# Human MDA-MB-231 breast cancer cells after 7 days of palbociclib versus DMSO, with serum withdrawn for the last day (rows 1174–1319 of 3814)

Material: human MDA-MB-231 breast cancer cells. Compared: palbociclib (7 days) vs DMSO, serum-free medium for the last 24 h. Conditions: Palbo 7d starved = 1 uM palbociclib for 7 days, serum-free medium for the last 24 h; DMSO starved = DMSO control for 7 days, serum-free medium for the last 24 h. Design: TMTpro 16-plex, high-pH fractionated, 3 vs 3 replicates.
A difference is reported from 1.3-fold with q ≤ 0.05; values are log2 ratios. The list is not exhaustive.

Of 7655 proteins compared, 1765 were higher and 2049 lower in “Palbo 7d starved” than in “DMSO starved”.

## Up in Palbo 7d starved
ATP1B1 (Sodium/potassium-transporting ATPase subunit beta-1) [P05026]: +0.7, 3/3 agree, q=0.0001; SCAMP1 (Secretory carrier-associated membrane protein 1) [O15126]: +0.7, 3/3 agree, q=4e-07; SSH1 (Protein phosphatase Slingshot homolog 1) [Q8WYL5]: +0.7, 3/3 agree, q=1e-06; PTPRG (Receptor-type tyrosine-protein phosphatase gamma) [P23470]: +0.7, 3/3 agree, q=4e-07; ITPR3 (Inositol 1,4,5-trisphosphate-gated calcium channel ITPR3) [Q14573]: +0.7, 3/3 agree, q=4e-07; LSS (Lanosterol synthase) [P48449]: +0.7, 3/3 agree, q=4e-07; PLXNB2 (Plexin-B2) [O15031]: +0.7, 3/3 agree, q=4e-07; AGFG2 (Arf-GAP domain and FG repeat-containing protein 2) [O95081]: +0.7, 3/3 agree, q=4e-07; SPG7 (Mitochondrial inner membrane m-AAA protease component paraplegin) [Q9UQ90]: +0.7, 3/3 agree, q=4e-07; TK2 (Thymidine kinase 2, mitochondrial) [O00142]: +0.7, 3/3 agree, q=4e-07; RAB2B (Ras-related protein Rab-2B) [Q8WUD1]: +0.7, 3/3 agree, q=7e-07; NDUFB4 (NADH dehydrogenase [ubiquinone] 1 beta subcomplex subunit 4) [O95168]: +0.7, 3/3 agree, q=4e-07.
GPRC5A (Retinoic acid-induced protein 3) [Q8NFJ5]: +0.7, 3/3 agree, q=4e-07; ADISSP (Adipose-secreted signaling protein) [Q9GZN8]: +0.7, 3/3 agree, q=4e-07; CPPED1 (Serine/threonine-protein phosphatase CPPED1) [Q9BRF8]: +0.7, 3/3 agree, q=4e-07; TPD52L2 (Tumor protein D54) [O43399]: +0.7, 3/3 agree, q=1e-05; CAMK2D (Calcium/calmodulin-dependent protein kinase type II subunit delta) [Q13557]: +0.7, 3/3 agree, q=4e-07; CLU (Clusterin) [P10909]: +0.7, 3/3 agree, q=0.0001; SERPINB6 (Serpin B6) [P35237]: +0.7, 3/3 agree, q=6e-07; TNFRSF10B (Tumor necrosis factor receptor superfamily member 10B) [O14763]: +0.7, 3/3 agree, q=3e-06; OXCT1 (Succinyl-CoA:3-ketoacid coenzyme A transferase 1, mitochondrial) [P55809]: +0.7, 3/3 agree, q=0.002; INF2 (Inverted formin-2) [Q27J81]: +0.7, 3/3 agree, q=4e-07; KDELR3 (ER lumen protein-retaining receptor 3) [O43731]: +0.7, 3/3 agree, q=2e-05; GALK1 (Galactokinase) [P51570]: +0.7, 3/3 agree, q=5e-07.
TNFAIP2 (Tumor necrosis factor alpha-induced protein 2) [Q03169]: +0.7, 3/3 agree, q=4e-07; SDF4 (45 kDa calcium-binding protein) [Q9BRK5]: +0.7, 3/3 agree, q=4e-07; ARMC9 (LisH domain-containing protein ARMC9) [Q7Z3E5]: +0.7, 3/3 agree, q=1e-06; ATP2C1 (Calcium-transporting ATPase type 2C member 1) [P98194]: +0.7, 3/3 agree, q=5e-07; ALS2CL (ALS2 C-terminal-like protein) [Q60I27]: +0.7, 3/3 agree, q=2e-05; RASSF4 (Ras association domain-containing protein 4) [Q9H2L5]: +0.7, 3/3 agree, q=4e-06; ARL4C (ADP-ribosylation factor-like protein 4C) [P56559]: +0.7, 3/3 agree, q=3e-05; SDC4 (Syndecan-4) [P31431]: +0.7, 3/3 agree, q=2e-05; VDAC2 (Non-selective voltage-gated ion channel VDAC2) [P45880]: +0.7, 3/3 agree, q=0.0003; CD81 (CD81 antigen) [P60033]: +0.7, 3/3 agree, q=2e-06; ABHD4 ((Lyso)-N-acylphosphatidylethanolamine lipase) [Q8TB40]: +0.7, 3/3 agree, q=1e-06; SULT1A4 (Sulfotransferase 1A4) [P0DMN0]: +0.7, 3/3 agree, q=0.0006.
B2M (Beta-2-microglobulin) [P61769]: +0.7, 3/3 agree, q=5e-06; APMAP (Adipocyte plasma membrane-associated protein) [Q9HDC9]: +0.7, 3/3 agree, q=4e-07; NDUFA13 (NADH dehydrogenase [ubiquinone] 1 alpha subcomplex subunit 13) [Q9P0J0]: +0.7, 3/3 agree, q=5e-07; CHCHD1 (Small ribosomal subunit protein mS37) [Q96BP2]: +0.7, 3/3 agree, q=7e-07; TVP23C (Golgi apparatus membrane protein TVP23 homolog C) [Q96ET8]: +0.7, 3/3 agree, q=5e-07; TLL2 (Tolloid-like protein 2) [Q9Y6L7]: +0.7, 3/3 agree, q=0.0001; SAMD9L (Sterile alpha motif domain-containing protein 9-like) [Q8IVG5]: +0.7, 3/3 agree, q=2e-06; MAP4 (Microtubule-associated protein 4) [P27816]: +0.7, 3/3 agree, q=2e-05; FKBP14 (Peptidyl-prolyl cis-trans isomerase FKBP14) [Q9NWM8]: +0.7, 3/3 agree, q=4e-07; COX7C (Cytochrome c oxidase subunit 7C, mitochondrial) [P15954]: +0.7, 3/3 agree, q=5e-07; GGT1 (Glutathione hydrolase 1 proenzyme) [P19440]: +0.7, 3/3 agree, q=2e-05; PGLS (6-phosphogluconolactonase) [O95336]: +0.7, 3/3 agree, q=6e-06.
SLC25A24 (Mitochondrial adenyl nucleotide antiporter SLC25A24) [Q6NUK1]: +0.7, 3/3 agree, q=9e-05; NDUFC2 (NADH dehydrogenase [ubiquinone] 1 subunit C2) [O95298]: +0.7, 3/3 agree, q=5e-07; LIMS2 (LIM and senescent cell antigen-like-containing domain protein 2) [Q7Z4I7]: +0.7, 3/3 agree, q=9e-07; ANO10 (Anoctamin-10) [Q9NW15]: +0.7, 3/3 agree, q=5e-07; BMP1 (Bone morphogenetic protein 1) [P13497]: +0.7, 3/3 agree, q=0.0009; CDC42BPB (Serine/threonine-protein kinase MRCK beta) [Q9Y5S2]: +0.7, 3/3 agree, q=5e-07; SCAMP4 (Secretory carrier-associated membrane protein 4) [Q969E2]: +0.7, 3/3 agree, q=0.0006; UBA7 (Ubiquitin-like modifier-activating enzyme 7) [P41226]: +0.7, 3/3 agree, q=4e-07; ATP8B1 (Phospholipid-transporting ATPase IC) [O43520]: +0.7, 3/3 agree, q=1e-06; EXOC3 (Exocyst complex component 3) [O60645]: +0.7, 3/3 agree, q=5e-07; GSS (Glutathione synthetase) [P48637]: +0.7, 3/3 agree, q=5e-07; SOD3 (Extracellular superoxide dismutase [Cu-Zn]) [P08294]: +0.7, 3/3 agree, q=9e-06.
SPR (Sepiapterin reductase) [P35270]: +0.7, 3/3 agree, q=5e-07; ATL3 (Atlastin-3) [Q6DD88]: +0.7, 3/3 agree, q=4e-06; GLCCI1 (Glucocorticoid-induced transcript 1 protein) [Q86VQ1]: +0.7, 3/3 agree, q=3e-05; MLYCD (Malonyl-CoA decarboxylase, mitochondrial) [O95822]: +0.7, 3/3 agree, q=6e-07; TRIOBP (TRIO and F-actin-binding protein) [Q9H2D6]: +0.7, 3/3 agree, q=4e-07; GNG12 (Guanine nucleotide-binding protein G(I)/G(S)/G(O) subunit gamma-12) [Q9UBI6]: +0.7, 3/3 agree, q=5e-07; GNB3 (Guanine nucleotide-binding protein G(I)/G(S)/G(T) subunit beta-3) [P16520]: +0.7, 3/3 agree, q=9e-05; LYRM4 (LYR motif-containing protein 4) [Q9HD34]: +0.7, 3/3 agree, q=5e-07; AP1B1 (AP-1 complex subunit beta-1) [Q10567]: +0.7, 3/3 agree, q=5e-07; CHID1 (Chitinase domain-containing protein 1) [Q9BWS9]: +0.7, 3/3 agree, q=4e-07; SEC24D (Protein transport protein Sec24D) [O94855]: +0.7, 3/3 agree, q=1e-06; SH2D3A (SH2 domain-containing protein 3A) [Q9BRG2]: +0.7, 3/3 agree, q=5e-05.
GNAI2 (Guanine nucleotide-binding protein G(i) subunit alpha-2) [P04899]: +0.7, 3/3 agree, q=8e-07.

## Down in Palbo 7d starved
PWP2 (Periodic tryptophan protein 2 homolog) [Q15269]: -0.9, 3/3 agree, q=2e-07; CHAF1B (Chromatin assembly factor 1 subunit B) [Q13112]: -0.9, 3/3 agree, q=2e-07; CCDC8 (Coiled-coil domain-containing protein 8) [Q9H0W5]: -0.9, 3/3 agree, q=5e-06; FBXO28 (F-box only protein 28) [Q9NVF7]: -0.9, 3/3 agree, q=2e-07; TTK (Dual specificity protein kinase TTK) [P33981]: -0.9, 3/3 agree, q=2e-07; WDR12 (Ribosome biogenesis protein WDR12) [Q9GZL7]: -0.9, 3/3 agree, q=4e-07; PDCD11 (Protein RRP5 homolog) [Q14690]: -0.9, 3/3 agree, q=2e-07; NOL11 (Nucleolar protein 11) [Q9H8H0]: -0.9, 3/3 agree, q=5e-07; BOP1 (Ribosome biogenesis protein BOP1) [Q14137]: -0.9, 3/3 agree, q=6e-07.
UTP15 (U3 small nucleolar RNA-associated protein 15 homolog) [Q8TED0]: -0.9, 3/3 agree, q=5e-07; BYSL (Bystin) [Q13895]: -0.9, 3/3 agree, q=2e-07; MBD4 (Methyl-CpG-binding domain protein 4) [O95243]: -0.9, 3/3 agree, q=2e-06; RSBN1L (Lysine-specific demethylase RSBN1L) [Q6PCB5]: -0.9, 3/3 agree, q=2e-07; TERF2IP (Telomeric repeat-binding factor 2-interacting protein 1) [Q9NYB0]: -0.9, 3/3 agree, q=2e-07; TBP (TATA-box-binding protein) [P20226]: -0.9, 3/3 agree, q=2e-07; PSME3 (Proteasome activator complex subunit 3) [P61289]: -0.9, 3/3 agree, q=6e-07; IFRD2 (Interferon-related developmental regulator 2) [Q12894]: -0.9, 3/3 agree, q=2e-07; HNRNPH3 (Heterogeneous nuclear ribonucleoprotein H3) [P31942]: -0.9, 3/3 agree, q=1e-05.
DDX5 (Probable ATP-dependent RNA helicase DDX5) [P17844]: -0.9, 3/3 agree, q=0.0002; EAPP (E2F-associated phosphoprotein) [Q56P03]: -0.9, 3/3 agree, q=2e-07; SLC4A1AP (Kanadaptin) [Q9BWU0]: -0.9, 3/3 agree, q=4e-07; BUB3 (Mitotic checkpoint protein BUB3) [O43684]: -0.9, 3/3 agree, q=2e-06; ERAL1 (GTPase Era, mitochondrial) [O75616]: -0.9, 3/3 agree, q=2e-07; MCM6 (DNA replication licensing factor MCM6) [Q14566]: -0.9, 3/3 agree, q=3e-07; FMNL1 (Formin-like protein 1) [O95466]: -0.9, 3/3 agree, q=2e-07; BEND3 (BEN domain-containing protein 3) [Q5T5X7]: -0.9, 3/3 agree, q=2e-06; BCAS2 (Pre-mRNA-splicing factor SPF27) [O75934]: -0.9, 3/3 agree, q=2e-07.
ZFP91 (E3 ubiquitin-protein ligase ZFP91) [Q96JP5]: -0.9, 3/3 agree, q=2e-07; CGAS (Cyclic GMP-AMP synthase) [Q8N884]: -0.9, 3/3 agree, q=3e-07; PM20D2 (Xaa-Arg dipeptidase) [Q8IYS1]: -0.9, 3/3 agree, q=2e-06; WTAP (Pre-mRNA-splicing regulator WTAP) [Q15007]: -0.9, 3/3 agree, q=2e-07; MED30 (Mediator of RNA polymerase II transcription subunit 30) [Q96HR3]: -0.9, 3/3 agree, q=6e-07; POC5 (Centrosomal protein POC5) [Q8NA72]: -0.9, 3/3 agree, q=5e-07; POU2F1 (POU domain, class 2, transcription factor 1) [P14859]: -0.9, 3/3 agree, q=3e-07; MCM2 (DNA replication licensing factor MCM2) [P49736]: -0.9, 3/3 agree, q=2e-06; BRD8 (Bromodomain-containing protein 8) [Q9H0E9]: -0.9, 3/3 agree, q=2e-07.
IQGAP2 (Ras GTPase-activating-like protein IQGAP2) [Q13576]: -0.9, 3/3 agree, q=0.003; SP4 (Transcription factor Sp4) [Q02446]: -0.9, 3/3 agree, q=3e-07; SF3A2 (Splicing factor 3A subunit 2) [Q15428]: -0.9, 3/3 agree, q=2e-07; SMARCAD1 (SWI/SNF-related matrix-associated actin-dependent regulator of chromatin subfamily A containing DEAD/H box 1) [Q9H4L7]: -0.9, 3/3 agree, q=2e-07; WDR46 (WD repeat-containing protein 46) [O15213]: -0.9, 3/3 agree, q=2e-07; C5orf24 (UPF0461 protein C5orf24) [Q7Z6I8]: -0.9, 3/3 agree, q=6e-07; GTF3C1 (General transcription factor 3C polypeptide 1) [Q12789]: -0.9, 3/3 agree, q=2e-07; POLR1E (DNA-directed RNA polymerase I subunit RPA49) [Q9GZS1]: -0.9, 3/3 agree, q=2e-07; RUNX2 (Runt-related transcription factor 2) [Q13950]: -0.9, 3/3 agree, q=2e-06.
DDX46 (Probable ATP-dependent RNA helicase DDX46) [Q7L014]: -0.9, 3/3 agree, q=2e-07; ELL2 (RNA polymerase II elongation factor ELL2) [O00472]: -0.9, 3/3 agree, q=2e-07; STIL (SCL-interrupting locus protein) [Q15468]: -0.9, 3/3 agree, q=8e-07; NR2C2 (Nuclear receptor subfamily 2 group C member 2) [P49116]: -0.9, 3/3 agree, q=2e-07; GMFG (Glia maturation factor gamma) [O60234]: -0.9, 3/3 agree, q=2e-07; PES1 (Pescadillo homolog) [O00541]: -0.9, 3/3 agree, q=3e-07; DSCC1 (Sister chromatid cohesion protein DCC1) [Q9BVC3]: -0.9, 3/3 agree, q=2e-07; XAB2 (Pre-mRNA-splicing factor SYF1) [Q9HCS7]: -0.9, 3/3 agree, q=2e-07; SRSF10 (Serine/arginine-rich splicing factor 10) [O75494]: -0.9, 3/3 agree, q=7e-07.
RBM39 (RNA-binding protein 39) [Q14498]: -0.9, 3/3 agree, q=2e-07; SFSWAP (Splicing factor, suppressor of white-apricot homolog) [Q12872]: -0.9, 3/3 agree, q=2e-07; CHAC2 (Glutathione-specific gamma-glutamylcyclotransferase 2) [Q8WUX2]: -0.9, 3/3 agree, q=5e-07; SRSF2 (Serine/arginine-rich splicing factor 2) [Q01130]: -0.9, 3/3 agree, q=2e-06; SF3A3 (Splicing factor 3A subunit 3) [Q12874]: -0.9, 3/3 agree, q=4e-07; AATF (Protein AATF) [Q9NY61]: -0.9, 3/3 agree, q=2e-07; ELL (RNA polymerase II elongation factor ELL) [P55199]: -0.9, 3/3 agree, q=2e-07; CWC15 (Spliceosome-associated protein CWC15 homolog) [Q9P013]: -0.9, 3/3 agree, q=2e-07; KIF14 (Kinesin-like protein KIF14) [Q15058]: -0.9, 3/3 agree, q=2e-07.
DHX30 (ATP-dependent RNA helicase DHX30) [Q7L2E3]: -0.9, 3/3 agree, q=3e-07; KAT5 (Histone acetyltransferase KAT5) [Q92993]: -0.9, 3/3 agree, q=5e-06; MPG (DNA-3-methyladenine glycosylase) [P29372]: -0.9, 3/3 agree, q=2e-07; WDR43 (WD repeat-containing protein 43) [Q15061]: -0.9, 3/3 agree, q=9e-07; GPATCH2 (G patch domain-containing protein 2) [Q9NW75]: -0.9, 3/3 agree, q=0.0001; BUB1B (Mitotic checkpoint serine/threonine-protein kinase BUB1 beta) [O60566]: -0.9, 3/3 agree, q=2e-07; CDKN2C (Cyclin-dependent kinase 4 inhibitor C) [P42773]: -0.9, 3/3 agree, q=2e-07; PAIP2 (Polyadenylate-binding protein-interacting protein 2) [Q9BPZ3]: -0.9, 3/3 agree, q=1e-05; ACTR8 (Actin-related protein 8) [Q9H981]: -0.9, 3/3 agree, q=2e-07.
CCDC137 (Coiled-coil domain-containing protein 137) [Q6PK04]: -0.9, 3/3 agree, q=3e-07.